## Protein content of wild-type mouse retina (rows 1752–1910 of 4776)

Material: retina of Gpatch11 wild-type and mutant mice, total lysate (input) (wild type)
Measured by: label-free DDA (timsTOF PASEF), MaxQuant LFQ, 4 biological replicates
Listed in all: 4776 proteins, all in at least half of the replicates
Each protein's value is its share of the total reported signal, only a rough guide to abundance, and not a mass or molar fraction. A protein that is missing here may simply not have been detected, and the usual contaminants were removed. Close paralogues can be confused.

Ubiquitin carboxyl-terminal hydrolase 39 (Usp39) [Q3TIX9]: 66 ppm; Guanylyl cyclase-activating protein 1 (Guca1a) [P43081]: 66 ppm; E3 ubiquitin-protein ligase RNF123 (Rnf123) [Q5XPI3]: 66 ppm; Dolichyl-diphosphooligosaccharide--protein glycosyltransferase subunit TUSC3 (Tusc3) [Q8BTV1]: 66 ppm; Eukaryotic translation initiation factor 3 subunit J-A (Eif3j1/Eif3j2) [Q3UGC7]: 66 ppm; Signal recognition particle subunit SRP72 (Srp72) [F8VQC1]: 66 ppm; Protein CLEC16A (Clec16a) [Q80U30]: 66 ppm; Signal recognition particle receptor subunit beta (Srprb) [P47758]: 66 ppm.
Immunoglobulin superfamily member 8 (Igsf8) [Q8R366]: 66 ppm; Leucine-rich repeat-containing protein 47 (Lrrc47) [Q505F5]: 66 ppm; NAD(+) kinase (Nadk2) [A0A7P0A156]: 66 ppm; Tyrosine-protein kinase BAZ1B (Baz1b) [Q9Z277]: 66 ppm; Nuclear factor 1 A-type (Nfia) [Q02780]: 66 ppm; Methionine aminopeptidase 2 (Metap2) [O08663]: 66 ppm; Charged multivesicular body protein 2a (Chmp2a) [Q9DB34]: 66 ppm; 28 kDa heat- and acid-stable phosphoprotein (Pdap1) [Q3UHX2]: 66 ppm.
Transmembrane protein 230 (Tmem230) [Q8CIB6]: 66 ppm; Peripheral plasma membrane protein CASK (Cask) [B9EJ23]: 66 ppm; Phospholipid-transporting ATPase IB (Atp8a2) [P98200]: 66 ppm; Isovaleryl-CoA dehydrogenase, mitochondrial (Ivd) [Q9JHI5]: 66 ppm; GTP:AMP phosphotransferase AK3, mitochondrial (Ak3) [Q9WTP7]: 66 ppm; Prefoldin subunit 3 (Vbp1) [P61759]: 66 ppm; Elongator complex protein 3 (Elp3) [Q9CZX0]: 66 ppm; Phosphatidylinositol glycan anchor biosynthesis, class G (Pigg) [D3Z3Y1]: 66 ppm.
Huntingtin (Htt) [P42859]: 66 ppm; Glycogenin-1 (Gyg1) [Q9R062]: 66 ppm; Microtubule-actin cross-linking factor 1, isoforms 1/2/3/4 (Macf1) [Q9QXZ0]: 65 ppm; Crk-like protein (Crkl) [P47941]: 65 ppm; Spectrin beta chain (Sptbn2) [Q68FG2]: 65 ppm; Glycerophosphodiester phosphodiesterase 1 (Gde1) [Q9JL56]: 65 ppm; Transcription initiation factor IIB (Gtf2b) [P62915]: 65 ppm; Insulin-like growth factor 1 receptor (Igf1r) [Q60751]: 65 ppm.
RNA-binding protein 25 (Rbm25) [B2RY56]: 65 ppm; DnaJ homolog subfamily B member 11 (Dnajb11) [Q99KV1]: 65 ppm; Ganglioside-induced differentiation-associated protein 1-like 1 (Gdap1l1) [Q8VE33]: 65 ppm; Glutaredoxin-1 (Glrx) [Q9QUH0]: 65 ppm; Tight junction protein 2 (Tjp2) [Q9Z0U1]: 65 ppm; Protein disulfide-isomerase TMX3 (Tmx3) [Q8BXZ1]: 65 ppm; CD2 antigen cytoplasmic tail-binding protein 2 (Cd2bp2) [Q9CWK3]: 64 ppm; Calcium/calmodulin-dependent protein kinase type II subunit alpha (Camk2a) [P11798]: 64 ppm.
H/ACA ribonucleoprotein complex subunit 1 (Gar1) [Q9CY66]: 64 ppm; Mesencephalic astrocyte-derived neurotrophic factor (Manf) [Q9CXI5]: 64 ppm; Alpha-crystallin A chain (Cryaa) [P24622]: 64 ppm; UPF0696 protein C11orf68 homolog (Bles03) [Q8VD62]: 64 ppm; Synaptic vesicle 2-related protein (Svop) [Q8BFT9]: 64 ppm; Sentrin-specific protease 7 (Senp7) [Q8BUH8]: 64 ppm; Axin interactor, dorsalization-associated protein (Aida) [Q8C4Q6]: 64 ppm; Phosphofurin acidic cluster sorting protein 1 (Pacs1) [Q8K212]: 64 ppm.
Dolichyl-diphosphooligosaccharide--protein glycosyltransferase subunit DAD1 (Dad1) [P61804]: 64 ppm; IQ motif and SEC7 domain-containing protein 3 (Iqsec3) [Q3TES0]: 64 ppm; Bifunctional purine biosynthesis protein ATIC (Atic) [Q9CWJ9]: 64 ppm; Monoglyceride lipase (Mgll) [O35678]: 64 ppm; Plexin-A1 (Plxna1) [P70206]: 64 ppm; Kinesin-like protein KIF3A (Kif3a) [P28741]: 64 ppm; Tetraspanin-7 (Tspan7) [Q62283]: 64 ppm; Bifunctional epoxide hydrolase 2 (Ephx2) [P34914]: 64 ppm.
Elongator complex protein 1 (Elp1) [Q7TT37]: 63 ppm; Alanyl-tRNA editing protein Aarsd1 (Aarsd1) [Q3THG9]: 63 ppm; 3-mercaptopyruvate sulfurtransferase (Mpst) [Q99J99]: 63 ppm; Myb-binding protein 1A (Mybbp1a) [Q7TPV4]: 63 ppm; LIM zinc-binding domain-containing Nebulette (Nebl) [Q9DC07]: 63 ppm; Protein NDRG4 (Ndrg4) [Q8BTG7]: 63 ppm; Programmed cell death 6-interacting protein (Pdcd6ip) [Q9WU78]: 63 ppm; Vacuolar protein sorting-associated protein VTA1 homolog (Vta1) [Q9CR26]: 63 ppm.
Prenylcysteine oxidase 1 (Pcyox1) [Q9CQF9]: 63 ppm; Spermidine synthase (Srm) [Q64674]: 63 ppm; Eukaryotic translation initiation factor 3 subunit I (Eif3i) [Q9QZD9]: 63 ppm; Glutamate receptor 4 (Gria4) [Q9Z2W8]: 63 ppm; FAS-associated factor 2 (Faf2) [Q3TDN2]: 63 ppm; Phospholipid phosphatase 2 (Plpp2) [Q9DAX2]: 63 ppm; Predicted gene 45808 (Gm45808) [A0A1B0GSH8]: 63 ppm; UAP56-interacting factor (Fyttd1) [Q91Z49]: 63 ppm.
Guanylate cyclase soluble subunit alpha-1 (Gucy1a1) [Q9ERL9]: 63 ppm; Splicing factor 45 (Rbm17) [Q8JZX4]: 63 ppm; WW domain-binding protein 11 (Wbp11) [Q923D5]: 63 ppm; U2 snRNP-associated SURP motif-containing protein (U2surp) [Q6NV83]: 63 ppm; Leucine zipper transcription factor-like protein 1 (Lztfl1) [Q9JHQ5]: 63 ppm; Signal peptidase complex catalytic subunit SEC11A (Sec11a) [Q9R0P6]: 62 ppm; Lysophosphatidylserine lipase ABHD12 (Abhd12) [Q99LR1]: 62 ppm; Serine/threonine-protein kinase VRK1 (Vrk1) [Q80X41]: 62 ppm.
Protein LZIC (Lzic) [Q8K3C3]: 62 ppm; Cone cGMP-specific 3',5'-cyclic phosphodiesterase subunit alpha' (Pde6c) [Q91ZQ1]: 62 ppm; Nuclear transcription factor Y subunit gamma (Nfyc) [P70353]: 62 ppm; Ragulator complex protein LAMTOR3 (Lamtor3) [O88653]: 62 ppm; Acetyl-coenzyme A synthetase, cytoplasmic (Acss2) [Q9QXG4]: 62 ppm; Eukaryotic translation initiation factor 5 (Eif5) [P59325]: 62 ppm; Small COPII coat GTPase SAR1B (Sar1b) [Q9CQC9]: 62 ppm; Eukaryotic peptide chain release factor GTP-binding subunit ERF3A (Gspt1) [Q8R050]: 62 ppm.
Ubiquitin carboxyl-terminal hydrolase 10 (Usp10) [P52479]: 62 ppm; Calcium-binding protein 39 (Cab39) [Q06138]: 62 ppm; Pterin-4-alpha-carbinolamine dehydratase (Pcbd1) [P61458]: 62 ppm; Casein kinase I isoform alpha (Csnk1a1) [Q8BK63]: 62 ppm; Delta-aminolevulinic acid dehydratase (Alad) [P10518]: 62 ppm; N-acetylneuraminate lyase (Npl) [Q9DCJ9]: 61 ppm; ER membrane protein complex subunit 1 (Emc1) [Q8C7X2]: 61 ppm; Ataxin-10 (Atxn10) [P28658]: 61 ppm.
Sister chromatid cohesion protein PDS5 homolog A (Pds5a) [Q6A026]: 61 ppm; Guanine nucleotide exchange factor MSS4 (Rabif) [Q91X96]: 61 ppm; Ribosomal protein S6 kinase alpha-5 (Rps6ka5) [Q8C050]: 61 ppm; Hydroxyacyl-coenzyme A dehydrogenase, mitochondrial (Hadh) [Q61425]: 61 ppm; Eukaryotic translation initiation factor 3 subunit H (Eif3h) [Q91WK2]: 61 ppm; Bifunctional phosphoribosylaminoimidazole carboxylase/phosphoribosylaminoimidazole succinocarboxamide synthetase (Paics) [Q9DCL9]: 61 ppm; Saccharopine dehydrogenase-like oxidoreductase (Sccpdh) [Q8R127]: 61 ppm; Arginyl-tRNA--protein transferase 1 (Ate1) [Q9Z2A5]: 61 ppm.
Glycerol-3-phosphate dehydrogenase 1-like protein (Gpd1l) [Q3ULJ0]: 61 ppm; Ras-related protein R-Ras (Rras) [P10833]: 61 ppm; Protein SCAI (Scai) [Q8C8N2]: 61 ppm; Eukaryotic peptide chain release factor subunit 1 (Etf1) [Q8BWY3]: 61 ppm; Putative protein-lysine deacylase ABHD14B (Abhd14b) [Q8VCR7]: 61 ppm; ATP-binding cassette sub-family F member 2 (Abcf2) [Q99LE6]: 61 ppm; Constitutive coactivator of PPAR-gamma-like protein 2 (Fam120c) [Q8C3F2]: 61 ppm; Dynactin subunit 3 (Dctn3) [Q9Z0Y1]: 61 ppm.
Thymocyte nuclear protein 1 (Thyn1) [Q91YJ3]: 60 ppm; Structural maintenance of chromosomes flexible hinge domain-containing protein 1 (Smchd1) [Q6P5D8]: 60 ppm; Ubiquitin-protein ligase E3A (Ube3a) [O08759]: 60 ppm; Pre-mRNA-splicing regulator WTAP (Wtap) [Q9ER69]: 60 ppm; Syntaxin-16 (Stx16) [Q8BVI5]: 60 ppm; Protein SON (Son) [Q9QX47]: 60 ppm; Nuclear RNA export factor 1 (Nxf1) [Q99JX7]: 60 ppm; Nucleolar RNA helicase 2 (Ddx21) [Q9JIK5]: 60 ppm.
Cytosol aminopeptidase (Lap3) [Q9CPY7]: 60 ppm; Regulator of microtubule dynamics protein 3 (Rmdn3) [Q3UJU9]: 60 ppm; Serine/threonine-protein kinase TAO3 (Taok3) [Q8BYC6]: 60 ppm; ADP-ribosylation factor GTPase-activating protein 2 (Arfgap2) [Q99K28]: 60 ppm; Pre-mRNA 3'-end-processing factor FIP1 (Fip1l1) [Q9D824]: 60 ppm; Coronin-1B (Coro1b) [Q9WUM3]: 60 ppm; Voltage-dependent calcium channel subunit alpha-2/delta-2 (Cacna2d2) [Q6PHS9]: 60 ppm; 2-aminoethanethiol dioxygenase (Ado) [Q6PDY2]: 60 ppm.
Eukaryotic translation initiation factor 4 gamma 1 (Eif4g1) [Q6NZJ6]: 59 ppm; APC membrane recruitment protein 2 (Amer2) [Q8CCJ4]: 59 ppm; Cofilin-2 (Cfl2) [P45591]: 59 ppm; Chromobox protein homolog 6 (Cbx6) [Q9DBY5]: 59 ppm; DCC-interacting protein 13-beta (Appl2) [Q8K3G9]: 59 ppm; AP-1 complex subunit gamma-1 (Ap1g1) [P22892]: 59 ppm; Trafficking protein particle complex subunit 4 (Trappc4) [Q9ES56]: 59 ppm; Disks large homolog 1 (Dlg1) [Q811D0]: 59 ppm.
Sorting nexin-3 (Snx3) [O70492]: 59 ppm; Exosome RNA helicase MTR4 (Mtrex) [Q9CZU3]: 59 ppm; Protein LYRIC (Mtdh) [Q80WJ7]: 59 ppm; Coiled-coil domain-containing protein 12 (Ccdc12) [Q8R344]: 59 ppm; E3 ubiquitin-protein ligase RING2 (Rnf2) [Q9CQJ4]: 59 ppm; CD44 antigen (Cd44) [Q3UNN2]: 59 ppm; Eukaryotic translation elongation factor 1 epsilon-1 (Eef1e1) [Q9D1M4]: 59 ppm; Calcium load-activated calcium channel (Tmco1) [Q921L3]: 59 ppm.
Cullin-2 (Cul2) [Q9D4H8]: 59 ppm; AP-1 complex subunit mu-1 (Ap1m1) [P35585]: 59 ppm; BAG family molecular chaperone regulator 1 (Bag1) [Q60739]: 59 ppm; E3 ubiquitin-protein ligase RNF14 (Rnf14) [Q9JI90]: 59 ppm; Phosphatidylinositol 5-phosphate 4-kinase type-2 beta (Pip4k2b) [Q80XI4]: 59 ppm; Prolow-density lipoprotein receptor-related protein 1 (Lrp1) [Q91ZX7]: 59 ppm; Chromobox protein homolog 5 (Cbx5) [Q61686]: 59 ppm; Sodium/potassium/calcium exchanger 1 (Slc24a1) [Q91WD8]: 59 ppm.
Ubiquitin-conjugating enzyme E2 Z (Ube2z) [Q3UE37]: 59 ppm; Cohesin subunit SA-2 (Stag2) [O35638]: 59 ppm; Brefeldin A-inhibited guanine nucleotide-exchange protein 1 (Arfgef1) [G3X9K3]: 59 ppm; Thioredoxin domain-containing protein 17 (Txndc17) [Q9CQM5]: 58 ppm; Prostaglandin E synthase 2 (Ptges2) [Q8BWM0]: 58 ppm; Vacuolar protein sorting-associated protein 4A (Vps4a) [Q8VEJ9]: 58 ppm; RAB11-binding protein RELCH (Relch) [A0A087WSS1]: 58 ppm.